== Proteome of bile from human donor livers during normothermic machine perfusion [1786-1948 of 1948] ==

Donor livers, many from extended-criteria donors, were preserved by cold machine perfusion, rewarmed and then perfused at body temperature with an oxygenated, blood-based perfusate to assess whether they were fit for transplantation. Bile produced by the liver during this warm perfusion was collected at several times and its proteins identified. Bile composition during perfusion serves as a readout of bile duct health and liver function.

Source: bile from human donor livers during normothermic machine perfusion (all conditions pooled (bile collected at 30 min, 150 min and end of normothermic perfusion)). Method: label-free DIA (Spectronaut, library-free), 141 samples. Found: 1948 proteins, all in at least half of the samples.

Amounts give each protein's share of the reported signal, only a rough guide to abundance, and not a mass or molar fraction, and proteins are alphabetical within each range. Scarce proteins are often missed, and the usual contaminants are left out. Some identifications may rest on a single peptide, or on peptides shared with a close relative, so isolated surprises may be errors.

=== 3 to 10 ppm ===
ACACB [O00763]; ACBD3 [Q9H3P7]; ADD3 [Q9UEY8]; ADSS1 [Q8N142]; AFMID [Q63HM1]; AGO1 [Q9UL18]; ALCAM [Q13740]; ALDH4A1 [P30038]; ALDH5A1 [P51649]; AP1S1 [P61966]; B4GALT4 [O60513]; BCL2L13 [Q9BXK5]; BDH1 [Q02338]; BPHL [Q86WA6]; CAD [P27708]; CDK5RAP3 [Q96JB5]; CETP [P11597].
CKAP4 [Q07065]; COPE [O14579]; COPS2 [P61201]; CPNE1 [Q99829]; CPT1A [P50416]; CRISP3 [P54108]; CSF1R [P07333]; CSK [P41240]; CUL2 [Q13617]; CYBRD1 [Q53TN4]; CZIB [Q9NWV4]; DCUN1D1 [Q96GG9]; DNM1L [O00429]; ECPAS [Q5VYK3]; EEA1 [Q15075]; EIF3M [Q7L2H7]; EIF4G2 [P78344].
EMILIN1 [Q9Y6C2]; ENOPH1 [Q9UHY7]; EPCAM [P16422]; EPPK1 [P58107]; FARP1 [Q9Y4F1]; FKBP5 [Q13451]; FRK [P42685]; GAPVD1 [Q14C86]; GLIPR2 [Q9H4G4]; GMPPA [Q96IJ6]; GNAI1 [P63096]; GYG1 [P46976]; HMGCL [P35914]; HSPB6 [O14558]; IGKV6D-21 [A0A0A0MT36]; IL6ST [P40189]; KIF13B [Q9NQT8].
LANCL2 [Q9NS86]; LTBP2 [Q14767]; LUZP1 [Q86V48]; MAN2C1 [Q9NTJ4]; MGLL [Q99685]; MINPP1 [Q9UNW1]; MMP2 [P08253]; MPP1 [Q00013]; MST1 [P26927]; MYCBP2 [O75592]; MYO1E [Q12965]; NAGA [P17050]; NAGLU [P54802]; NDUFA9 [Q16795]; NID1 [P14543]; NOMO3/NOMO1/NOMO2 [P69849]; NPLOC4 [Q8TAT6].
PALS1 [Q8N3R9]; PAPSS2 [O95340]; PEF1 [Q9UBV8]; PGRMC2 [O15173]; PHYKPL [Q8IUZ5]; PIR [O00625]; PLCG2 [P16885]; PLD3 [Q8IV08]; PMM2 [O15305]; PPL [O60437]; PTER [Q96BW5]; PTPRH [Q9HD43]; RAB5B [P61020]; RAP2B [P61225]; RBMX [P38159]; RCC1 [P18754]; ROCK2 [O75116].
RPLP2 [P05387]; RPS24 [P62847]; SCRN2 [Q96FV2]; SEC24A [O95486]; SEC24D [O94855]; SF3A1 [Q15459]; SH3GLB2 [Q9NR46]; SIAE [Q9HAT2]; SLC12A2 [P55011]; SLC1A1 [P43005]; SMPD1 [P17405]; SNRNP70 [P08621]; SNRPA1 [P09661]; SRM [P19623]; SSR4 [P51571]; STAT5B [P51692]; STRAP [Q9Y3F4].
TANGO2 [Q6ICL3]; TARDBP [Q13148]; TMEM241 [Q24JQ0]; TNC [P24821]; TOM1 [O60784]; TTC7B [Q86TV6]; U2AF2 [P26368]; UACA [Q9BZF9]; UAP1 [Q16222]; UBR4 [Q5T4S7]; UGT2B7 [P16662]; USP24 [Q9UPU5]; VPS13C [Q709C8]; VPS25 [Q9BRG1]; VWA5A [O00534]; XYLB [O75191].

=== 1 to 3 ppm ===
ABCC3 [O15438]; AGA [P20933]; AGO2 [Q9UKV8]; ATP6V1E1 [P36543]; CCAR2 [Q8N163]; CLDN1 [O95832]; CLUH [O75153]; CRK [P46108]; CYRIB [Q9NUQ9]; EGFR [P00533]; EIF2A [Q9BY44]; FARSA [Q9Y285]; FUOM [A2VDF0]; IGKV1D-8 [A0A087WSZ0]; ISG15 [P05161]; LAMB1 [P07942]; LAMC1 [P11047]; LRRC47 [Q8N1G4]; MRI1 [Q9BV20]; NAE1 [Q13564]; NUP205 [Q92621]; PGP [A6NDG6]; PHPT1 [Q9NRX4]; PRKCSH [P14314]; PSMG1 [O95456]; RALGAPA2 [Q2PPJ7]; RIC8A [Q9NPQ8]; SNTB1 [Q13884]; SNX9 [Q9Y5X1].
SUOX [P51687]; TBCB [Q99426]; TNKS1BP1 [Q9C0C2]; TRIM28 [Q13263]; WDR77 [Q9BQA1]; XPOT [O43592].

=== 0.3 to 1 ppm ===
ADRM1 [Q16186]; AQP1 [P29972]; BCAM [P50895]; KDM5B [Q9UGL1]; NSFL1C [Q9UNZ2]; PRPSAP1 [Q14558]; SLC3A2 [P08195]; TLN2 [Q9Y4G6]; USP47 [Q96K76].

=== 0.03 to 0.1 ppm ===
POTEKP [Q9BYX7].